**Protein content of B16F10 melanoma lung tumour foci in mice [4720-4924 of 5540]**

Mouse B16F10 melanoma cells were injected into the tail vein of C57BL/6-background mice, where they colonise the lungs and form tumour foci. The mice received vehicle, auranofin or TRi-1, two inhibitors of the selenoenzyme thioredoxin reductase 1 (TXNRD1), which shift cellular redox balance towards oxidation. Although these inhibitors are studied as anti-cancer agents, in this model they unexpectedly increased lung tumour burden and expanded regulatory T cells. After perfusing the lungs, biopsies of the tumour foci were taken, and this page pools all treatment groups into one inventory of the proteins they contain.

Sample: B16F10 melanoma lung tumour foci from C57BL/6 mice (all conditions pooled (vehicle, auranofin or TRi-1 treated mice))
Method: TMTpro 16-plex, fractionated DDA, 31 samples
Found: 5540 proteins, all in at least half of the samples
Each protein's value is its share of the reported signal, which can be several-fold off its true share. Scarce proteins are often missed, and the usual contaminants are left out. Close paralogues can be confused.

Pptc7 [Q6NVE9]: 5.5 ppm; Timmdc1 [Q8BUY5]: 5.5 ppm; Trim21 [Q62191]: 5.5 ppm; Osbpl3 [Q9DBS9]: 5.5 ppm; Clptm1l [Q8BXA5]: 5.5 ppm; Ddhd2 [Q80Y98]: 5.5 ppm; Arhgap29 [Q8CGF1]: 5.5 ppm; Ss18 [Q62280]: 5.5 ppm, seen in 16 of 31; Rab4a [P56371]: 5.5 ppm; Ovca2 [Q9D7E3]: 5.4 ppm; Inpp1 [P49442]: 5.4 ppm; Fer [P70451]: 5.4 ppm; Psmg4 [P0C7N9]: 5.4 ppm; Padi2 [Q08642]: 5.4 ppm; Atxn7l3b [Q3UD01]: 5.4 ppm; Card19 [Q9D1I2]: 5.4 ppm.
Fuca1 [Q99LJ1]: 5.4 ppm; Eva1b [Q8K2Y3]: 5.4 ppm, seen in 24 of 31; Ints10 [Q8K2A7]: 5.4 ppm; Serpinf1 [P97298]: 5.4 ppm; Mrpl41 [Q9CQN7]: 5.3 ppm; Chrac1 [Q9JKP8]: 5.3 ppm, seen in 17 of 31; Svep1 [A2AVA0]: 5.3 ppm; Abca7 [Q91V24]: 5.3 ppm; Tpd52l1 [O54818]: 5.3 ppm; Ctdspl/Ctdsp1 [P58465]: 5.3 ppm, seen in 16 of 31; Tnrc6b [Q8BKI2]: 5.3 ppm; Cdk18 [Q04899]: 5.3 ppm; Thada [A8C756]: 5.3 ppm; Ddx51 [Q6P9R1]: 5.3 ppm; Dcaf7 [P61963]: 5.3 ppm; Tti1 [Q91V83]: 5.2 ppm.
Rtf1 [A2AQ19]: 5.2 ppm; Cd177 [Q8R2S8]: 5.2 ppm; Mrps14 [Q9CR88]: 5.2 ppm, seen in 16 of 31; Naa16 [Q9DBB4]: 5.2 ppm; Dock11 [A2AF47]: 5.2 ppm; Snapin [Q9Z266]: 5.2 ppm; Arhgef15 [Q5FWH6]: 5.2 ppm; Nmd3 [Q99L48]: 5.2 ppm; Dcaf5 [Q80T85]: 5.2 ppm; Tnfaip8l2 [Q9D8Y7]: 5.2 ppm; Trim30a [P15533]: 5.2 ppm; Ints8 [Q80V86]: 5.1 ppm; Zcchc8 [Q9CYA6]: 5.1 ppm; Zwilch [Q8R060]: 5.1 ppm; Tm9sf1 [Q9DBU0]: 5.1 ppm, seen in 16 of 31; Tfcp2 [Q9ERA0]: 5.1 ppm.
Rcor1/Rcor3 [Q8CFE3]: 5.1 ppm; Pdp1 [Q3UV70]: 5.1 ppm; Brd8 [Q8R3B7]: 5.1 ppm; Cnot7 [Q60809]: 5.1 ppm; Spg7 [Q3ULF4]: 5.1 ppm; Bcl7c [O08664]: 5.1 ppm; Ube2j1 [Q9JJZ4]: 5.1 ppm; Smug1 [Q6P5C5]: 5.1 ppm; Becn1 [O88597]: 5.1 ppm, seen in 16 of 31; Malt1 [Q2TBA3]: 5.1 ppm; Sik2 [Q8CFH6]: 5.1 ppm, seen in 17 of 31; Tnrc6c [Q3UHC0]: 5 ppm, seen in 28 of 31; Cnst [Q8CBC4]: 5 ppm; Odf2 [A3KGV1]: 5 ppm, seen in 16 of 31; Foxred1 [Q3TQB2]: 5 ppm; Abcb10 [Q9JI39]: 5 ppm.
Nfya [P23708]: 5 ppm; Dhrs11 [Q3U0B3]: 5 ppm; Med31 [Q9CXU1]: 5 ppm; Pctp [P53808]: 5 ppm; Atpaf2 [Q91YY4]: 5 ppm; Rel [P15307]: 5 ppm; Tmtc3 [Q8BRH0]: 5 ppm; Fem1aa/Fem1al [Q9Z2G1]: 5 ppm; Flrt3 [Q8BGT1]: 5 ppm; C1s1 [Q8CG14]: 5 ppm; Serpina6 [Q06770]: 5 ppm; Dis3l2 [Q8CI75]: 5 ppm; Mlst8 [Q9DCJ1]: 5 ppm; Rbsn [Q80Y56]: 5 ppm, seen in 16 of 31; Lpin2 [Q99PI5]: 5 ppm; Ear1 [P97426]: 5 ppm.
Capn5 [O08688]: 5 ppm, seen in 28 of 31; Ddx28 [Q9CWT6]: 4.9 ppm; Ggct [Q9D7X8]: 4.9 ppm, seen in 20 of 31; Tab1 [Q8CF89]: 4.9 ppm; Pwp2 [Q8BU03]: 4.9 ppm; Rab3il1 [Q8VDV3]: 4.9 ppm; Tstd3 [Q9D0B5]: 4.9 ppm, seen in 16 of 31; Mau2 [Q9D2X5]: 4.9 ppm; Grsf1 [Q8C5Q4]: 4.9 ppm; Msln [Q61468]: 4.9 ppm, seen in 30 of 31; Mrpl40 [Q9Z2Q5]: 4.9 ppm; Vars2 [Q3U2A8]: 4.9 ppm; Mrpl50 [Q8VDT9]: 4.9 ppm; Nsmaf [O35242]: 4.9 ppm; Utp6 [Q8VCY6]: 4.9 ppm; Kat7 [Q5SVQ0]: 4.9 ppm.
Gja1 [P23242]: 4.9 ppm; Oasl1 [Q8VI94]: 4.9 ppm; Map4k3 [Q99JP0]: 4.9 ppm; Lrrc20 [Q8CI70]: 4.8 ppm; Ubl7 [Q91W67]: 4.8 ppm, seen in 30 of 31; Tgfbrap1 [Q3UR70]: 4.8 ppm; Osbpl5 [Q9ER64]: 4.8 ppm; Telo2 [Q9DC40]: 4.8 ppm; Top3b [Q9Z321]: 4.8 ppm; Upk3b [Q80YF6]: 4.8 ppm, seen in 16 of 31; Rars2 [Q3U186]: 4.8 ppm; Pafah2 [Q8VDG7]: 4.8 ppm; Znf830 [Q8R1N0]: 4.8 ppm; Lrsam1 [Q80ZI6]: 4.8 ppm, seen in 29 of 31; Qsox1 [Q8BND5]: 4.8 ppm; Kif13a [Q9EQW7]: 4.8 ppm.
Ngly1 [Q9JI78]: 4.8 ppm; Tssc4 [Q9JHE7]: 4.8 ppm; Hvcn1 [Q3U2S8]: 4.8 ppm; Klkb1 [P26262]: 4.8 ppm; Htra1 [Q9R118]: 4.8 ppm; Wdr4 [Q9EP82]: 4.8 ppm; Prrc2b [Q7TPM1]: 4.7 ppm; Plpp6 [Q9D4F2]: 4.7 ppm; Kdm3a [Q6PCM1]: 4.7 ppm; Tmem260 [Q8BMD6]: 4.7 ppm; Chaf1a [Q9QWF0]: 4.7 ppm, seen in 16 of 31; Aven [Q9D9K3]: 4.7 ppm; Gca [Q8VC88]: 4.7 ppm; Leng8 [Q8CBY3]: 4.7 ppm; Cdr2l [A2A6T1]: 4.7 ppm; Vps37a [Q8CHS8]: 4.7 ppm.
Hnmt [Q91VF2]: 4.7 ppm, seen in 28 of 31; Cep135 [Q6P5D4]: 4.7 ppm; Stn1 [Q8K2X3]: 4.7 ppm; Tbce [Q8CIV8]: 4.7 ppm; Alox15 [P39654]: 4.7 ppm; Secisbp2l [Q6A098]: 4.7 ppm; Cwf19l1 [Q8CI33]: 4.6 ppm; Stag1 [Q9D3E6]: 4.6 ppm; Rfx1 [P48377]: 4.6 ppm; Mapkap1 [Q8BKH7]: 4.6 ppm; Scaf8 [Q6DID3]: 4.6 ppm, seen in 17 of 31; Tmod2 [Q9JKK7]: 4.6 ppm; Trabd [Q99JY4]: 4.6 ppm, seen in 18 of 31; Ctu2 [Q3U308]: 4.6 ppm; Numbl [O08919]: 4.6 ppm; Rab3d [P35276]: 4.6 ppm.
Plp2 [Q9R1Q7]: 4.5 ppm; Lamp3 [Q7TST5]: 4.5 ppm, seen in 16 of 31; Eif4ebp2 [P70445]: 4.5 ppm; Osbpl11 [Q8CI95]: 4.5 ppm; Trip13 [Q3UA06]: 4.5 ppm; Atp6v1c2 [Q99L60]: 4.5 ppm; Tmem204 [Q7TQI0]: 4.5 ppm, seen in 16 of 31; Tpmt [O55060]: 4.5 ppm; Znrf2 [Q71FD5]: 4.5 ppm; Snapc2 [Q91XA5]: 4.5 ppm, seen in 16 of 31; Selenom [Q8VHC3]: 4.4 ppm; Yipf2 [Q99LP8]: 4.4 ppm, seen in 17 of 31; Rabgap1l [A6H6A9]: 4.4 ppm; Ntan1 [Q64311]: 4.4 ppm; UPF0415 protein C7orf25 homolog (Q91WD4): 4.4 ppm; Aftph [Q80WT5]: 4.4 ppm.
C1rb/C1ra [Q8CFG9]: 4.4 ppm; Pla2g15 [Q8VEB4]: 4.4 ppm; Naa30 [Q8CES0]: 4.4 ppm; Cdh11 [P55288]: 4.4 ppm; Cnot11 [Q9CWN7]: 4.4 ppm; Tgfb1 [P04202]: 4.4 ppm; Sft2d3 [Q9CSV6]: 4.4 ppm, seen in 16 of 31; Serpina3n [Q91WP6]: 4.4 ppm; Slc25a51 [Q5HZI9]: 4.4 ppm; Arl6ip4 [Q9JM93]: 4.3 ppm; Far1 [Q922J9]: 4.3 ppm; Xaf1 [Q5NBU8]: 4.3 ppm; Abca1 [P41233]: 4.3 ppm, seen in 30 of 31; Ptprs [B0V2N1]: 4.3 ppm, seen in 30 of 31; Cyp2j6 [O54750]: 4.2 ppm, seen in 16 of 31; Bcs1l [Q9CZP5]: 4.2 ppm.
Aars2 [Q14CH7]: 4.2 ppm; Slc29a1 [Q9JIM1]: 4.2 ppm; Ptprf [A2A8L5]: 4.2 ppm; Pex1 [Q5BL07]: 4.2 ppm; Clec1a [Q8BWY2]: 4.2 ppm; Tbc1d22a [Q8R5A6]: 4.2 ppm; Brd7 [O88665]: 4.2 ppm; Ap4e1 [Q80V94]: 4.2 ppm; Urgcp [Q5NCI0]: 4.2 ppm; Syf2 [Q9D198]: 4.2 ppm; Rilpl1 [Q9JJC6]: 4.2 ppm; Idnk [Q8R0J8]: 4.2 ppm; Uqcc4 [Q6RUT7]: 4.2 ppm; Map3k11 [Q80XI6]: 4.2 ppm; Nck1 [Q99M51]: 4.2 ppm; Tbxas1 [P36423]: 4.2 ppm.
Mtr [A6H5Y3]: 4.2 ppm; Fam76a [Q922G2]: 4.2 ppm; Tigar [Q8BZA9]: 4.1 ppm; Dennd1a [Q8K382]: 4.1 ppm; Nipbl [Q6KCD5]: 4.1 ppm; Hspa12a [Q8K0U4]: 4.1 ppm; Aldob [Q91Y97]: 4.1 ppm; Saraf [Q8R3Q0]: 4.1 ppm; Zfand1 [Q8BFR6]: 4.1 ppm, seen in 16 of 31; Prkcb [P68404]: 4.1 ppm, seen in 17 of 31; Cmtm6 [Q9CZ69]: 4.1 ppm; Epm2aip1 [Q8VEH5]: 4.1 ppm; Atm [Q62388]: 4.1 ppm.